== Escherichia coli dnaQ DNA polymerase III subunit epsilon ==

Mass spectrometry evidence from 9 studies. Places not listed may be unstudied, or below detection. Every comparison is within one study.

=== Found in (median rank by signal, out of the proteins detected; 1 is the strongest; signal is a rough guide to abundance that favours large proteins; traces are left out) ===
- cultured cells: rank 1200 of 2500 (5 studies, 1000 to 2000)
- cultured cells (Escherichia coli with Escherichia virus T7): rank 1500 of 2700 (1 study)

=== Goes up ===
- lon E240K suppressor vs rnpA49 parent, both at 30 C, in Escherichia coli K-12 MG1655 cultures: 1.4× (n=2)
- lon E240K suppressor vs rnpA49 parent, both at 40 C, in Escherichia coli K-12 MG1655 cultures: 1.5× (n=2)

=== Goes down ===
- recA deletion vs wild type, both treated with ciprofloxacin, in Escherichia coli ATCC 25922 cultures in LB medium: quantified only in wild type (n=6)
- tolC ybjP double deletion vs wild type, stationary phase, in Escherichia coli BW25113 cells grown in Mueller Hinton broth, stationary phase: 1.6× (n=3)